== Rattus norvegicus Ccna2 (Cyclin-A2) ==

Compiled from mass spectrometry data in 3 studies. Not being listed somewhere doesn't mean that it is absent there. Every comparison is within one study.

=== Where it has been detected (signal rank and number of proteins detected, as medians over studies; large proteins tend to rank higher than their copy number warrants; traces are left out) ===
- heart primordium: #3300 of 7200 (1 study)
- primitive heart tube: #4100 of 7100 (1 study)
- INS-1E cells: #6400 of 10000 (1 study)

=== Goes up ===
- bile acid diet (1% w/w, 10 days) vs control diet [colonic epithelial cells isolated from male Wistar Munich rats]: 1.4x (n=5)